Rcbtb2 (RCC1 and BTB domain-containing protein 2), Mus musculus

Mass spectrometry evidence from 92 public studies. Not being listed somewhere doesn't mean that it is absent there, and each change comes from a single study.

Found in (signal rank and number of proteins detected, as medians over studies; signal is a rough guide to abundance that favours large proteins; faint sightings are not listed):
* muscle stem cells [no. 1700 of 6900 (1 study)]
* cortical astrocytes [no. 1900 of 6500 (1 study)]
* spermatogonia [no. 2200 of 7300 (1 study)]
* somites [no. 2400 of 7500 (1 study)]
* anterior presomitic mesoderm [no. 2500 of 7500 (1 study)]
* posterior presomitic mesoderm [no. 2500 of 7400 (1 study)]
* subcutaneous adipose tissue [no. 2800 of 8700 (1 study)]
* bone marrow inflammatory monocytes [no. 2600 of 6700 (1 study)]
* visceral adipose tissue [no. 3000 of 8700 (1 study)]
* gonadal white adipocytes [no. 2900 of 7600 (1 study)]
* B cells [no. 3000 of 7500 (1 study)]
* thoracic aorta [no. 3200 of 7900 (1 study)]
* head [no. 2700 of 5800 (1 study)]
* retinal progenitor cells [no. 2600 of 4700 (1 study)]
* tenocytes [no. 3000 of 6200 (1 study)]
* peritoneal macrophages [no. 3200 of 6800 (1 study)]
* skin fibroblasts [no. 2900 of 5400 (1 study)]
* cultured microglia [no. 3300 of 7000 (1 study)]
* nucleus pulposus [no. 2600 of 4300 (1 study)]
* diaphragm [no. 3200 of 6100 (1 study)]
* embryonic cerebral cortex [no. 3200 of 6200 (2 studies, 2000 to 4300)]
* embryo head [no. 3500 of 7400 (1 study)]
* NSC-34 cells [no. 3300 of 6300 (1 study)]
* spermatocytes [no. 3700 of 7000 (1 study)]
* microglia [no. 3700 of 7000 (5 studies, 3400 to 6100)]
* gonadal adipose tissue [no. 3600 of 6400 (1 study)]
* N9 microglia [no. 3600 of 6300 (1 study)]
* calvarial osteoblasts [no. 3200 of 4800 (1 study)]
* embryonic fibroblasts [no. 3800 of 6800 (7 studies, 3200 to 5100)]
* cerebral cortex [no. 3900 of 7000 (1 study)]
* neocortex [no. 3300 of 5100 (1 study)]
* testis [no. 4200 of 8400 (1 study)]
* podocytes [no. 4100 of 7400 (1 study)]
* IMG microglial cells [no. 4300 of 8100 (1 study)]
* CD8+ T cells [no. 4000 of 6900 (6 studies, 660 to 4400)]
* thymus [no. 4300 of 7900 (2 studies, 4100 to 4400)]
* fibroblasts [no. 4300 of 7900 (1 study)]
* embryo [no. 3700 of 5700 (1 study)]
* cerebellum [no. 3800 of 6000 (1 study)]
* spinal cord macrophages [no. 4500 of 8400 (1 study)]
* epididymal white adipose tissue [no. 3800 of 5900 (2 studies, 3100 to 4600)]
* γδT17 cells [no. 3900 of 6100 (1 study)]
* bEnd.3 cells [no. 3800 of 5600 (1 study)]
* blood progenitor cells [no. 4600 of 8300 (1 study)]
* hippocampus [no. 4400 of 7500 (2 studies, 3500 to 5400)]
* CD4+ T cells [no. 4300 of 7100 (3 studies, 3200 to 4600)]
* liver [no. 4300 of 7000 (9 studies, middle half 4000 to 4700)]
* MutuDC cells [no. 4100 of 6400 (1 study)]
* ovary [no. 4600 of 7900 (1 study)]
* T cells [no. 4000 of 6100 (1 study)]
* splenic red pulp macrophages [no. 4100 of 6400 (1 study)]
* brown adipose tissue [no. 4100 of 6000 (3 studies, 2700 to 4100)]
* subcutaneous white adipose tissue [no. 4200 of 6100 (3 studies, 3900 to 5200)]
* cytotoxic T cells [no. 4300 of 6600 (1 study)]
* mini-oocytes [no. 4200 of 6000 (1 study)]
* bone marrow-derived macrophages [no. 4800 of 7800 (1 study)]
* BV-2 cells [no. 4900 of 8100 (1 study)]
* NIH-3T3 cells [no. 4500 of 6800 (1 study)]
* kidney glomerulus [no. 5200 of 8800 (1 study)]
* Th2 cells [no. 4800 of 7200 (1 study)]
* lymph node T cells [no. 4700 of 7000 (1 study)]
* round spermatids [no. 4800 of 7000 (1 study)]
* embryonic stem cells [no. 5000 of 7200 (1 study)]
* ML-1 cells [no. 5000 of 7100 (1 study)]
* kidney [no. 5400 of 8200 (2 studies, 3800 to 7100)]
* brain [no. 5900 of 9400 (3 studies, 3800 to 7300)]
* lung [no. 6200 of 9100 (2 studies, 5700 to 6600)]
* colon [no. 6100 of 8800 (1 study)]
* glomeruli [no. 6800 of 9700 (1 study)]

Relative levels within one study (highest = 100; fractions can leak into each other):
* cultured microglia 100, microglia 80, BV-2 cells 42
* fractions of neural stem cells: cytosol 100, whole 62, nucleus 23

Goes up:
* activated vs naive, in primary B cells from mouse lymph nodes: quantified only in Activated control (n=3)
* Compound 27 Elovl1 inhibitor (7 days) vs vehicle, in membrane fraction of bone marrow cells from INR leukemic mice co-cultured with bone marrow endothelial cells: 1.7x (n=3)
* 48 h of epiblast-like cell induction vs untreated, in mouse embryonic stem cells (E14TG2a) differentiated towards epiblast-like cells: 1.7x (n=4)
* 72 h of epiblast-like cell induction vs untreated, in mouse embryonic stem cells (E14TG2a) differentiated towards epiblast-like cells: 2.6x (n=4)
* 48 h vs 0 h, in mouse embryonic stem cell-derived gastruloids: 1.8x (n=3)
* 96 h vs 0 h, in mouse embryonic stem cell-derived gastruloids: 2.2x (n=3)
* 72 h vs 0 h, in mouse embryonic stem cell-derived gastruloids: 1.8x (n=3)
* 120 h vs 0 h, in mouse embryonic stem cell-derived gastruloids: 2.9x (n=3)
* high-fat diet-induced obesity vs chow-fed control, in inguinal white adipose tissue of adult male C57BL/6J mice: 2.2x (n=5)
* Pkp2 conditional knockout vs control, in right ventricle of mice: 2x (n=5)

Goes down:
* TLR9 ligand added vs none, in wild-type B cells stimulated with anti-IgM and anti-CD40, in splenic CD23+ B cells from mice, purified and stimulated in vitro: 1.3x (n=4)
* CD3/CD28 activation for 24 h vs non-stimulated, empty vector, in primary CD4+ T cells from mice transduced with an empty vector: 2.1x (n=4)
* CD3/CD28 activation for 48 h vs non-stimulated, empty vector, in primary CD4+ T cells from mice transduced with an empty vector: 3.3x (n=4)
* Usp30 knockout vs wild type, IL-2 maintained, in in vitro activated cytotoxic T lymphocytes from mouse, maintained in IL-2: 1.6x (n=4)
* CYLD-deficient vs wild-type, day 3 of reprogramming, in mouse embryonic fibroblasts and early iPSC colonies during reprogramming with Yamanaka factors: 1.6x (n=3)
* CYLD-deficient vs wild-type, day 4 of reprogramming, in mouse embryonic fibroblasts and early iPSC colonies during reprogramming with Yamanaka factors: 1.7x (n=3)
* Ctu1 knockout vs control, both with 50 nM rapamycin, in mouse EPP2 pancreatic cancer cells with doxycycline-induced Cas9: 1.5x (n=5)
* Elp3 knockout vs control, both with 50 nM rapamycin, in mouse EPP2 pancreatic cancer cells with doxycycline-induced Cas9: 1.5x (n=5)
* LPS (24 h) vs untreated, in wild type cells, in immortalized adult-derived mouse microglial (IMG) cells: 2x (n=3)
* LPS (24 h) vs untreated, in Kdm5b knockout cells, in immortalized adult-derived mouse microglial (IMG) cells: 1.9x (n=3)
* 4 weeks vs 1 week of age, in kidney of C57BL/6J mice: 2.2x (n=10)
* CpG vs mock, in MutuDC dendritic cell line from mouse: 6.3x (n=3)
* IL-1β and IL-23 (psoriatic) vs IL-7 alone (homeostatic), in in vitro-expanded IL-17-producing γδ T cells from mouse lymph nodes: 1.6x (n=12)

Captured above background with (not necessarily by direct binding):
* GR ChIP vs IgG ChIP, low-fat diet, in anti-GR chromatin pull-downs from liver of mice on a low-fat diet vs anti-IgG chromatin pull-downs from liver of mice on a low-fat diet: quantified only in LF GR (n=3)
* GR ChIP vs IgG ChIP, high-fat diet, in anti-GR chromatin pull-downs from liver of mice on a high-fat diet vs anti-IgG chromatin pull-downs from liver of mice on a high-fat diet: quantified only in HF GR (n=3)

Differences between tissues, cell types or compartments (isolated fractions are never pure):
* cTECs vs mTECs, in Mus musculus: 1.3x higher (n=3)
* nucleus vs whole cell input, in mouse neural stem cells: 2.6x lower (n=4)
* nucleus vs cytosol, in mouse neural stem cells: 4.4x lower (n=4)